aspC3 pyridoxal phosphate-dependent aminotransferase, Haloferax volcanii [HVO_0973]

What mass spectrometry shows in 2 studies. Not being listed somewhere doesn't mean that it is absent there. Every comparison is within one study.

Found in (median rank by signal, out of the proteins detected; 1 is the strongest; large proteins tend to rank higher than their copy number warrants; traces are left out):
cultured cells  no. 76 of 2200 (1 study)

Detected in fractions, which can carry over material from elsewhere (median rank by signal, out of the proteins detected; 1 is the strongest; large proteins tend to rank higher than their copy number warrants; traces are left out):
cultured cells, soluble fraction  no. 120 of 2200 (1 study)
cultured cells, membranes  no. 250 of 2200 (1 study)